## PF14_0570, NAD(P)H-hydrate epimerase in Plasmodium falciparum

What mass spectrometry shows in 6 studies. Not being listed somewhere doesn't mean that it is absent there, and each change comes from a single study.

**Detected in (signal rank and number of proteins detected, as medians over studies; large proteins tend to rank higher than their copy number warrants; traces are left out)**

- stage V gametocytes | no. 1000 of 2300 (1 study)
- ookinetes | no. 910 of 1400 (1 study)
- cultured cells | no. 1700 of 3900 (2 studies, 1200 to 2200)
- gametocytes | no. 1700 of 3500 (2 studies, 580 to 2900)
- asexual blood stage (Plasmodium falciparum with Homo sapiens) | no. 2400 of 5900 (1 study)

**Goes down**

- DPL deletion vs wild type, day 9, in Plasmodium falciparum IGP2 gametocytes in cultured human red blood cells: 1.8-fold (n=4)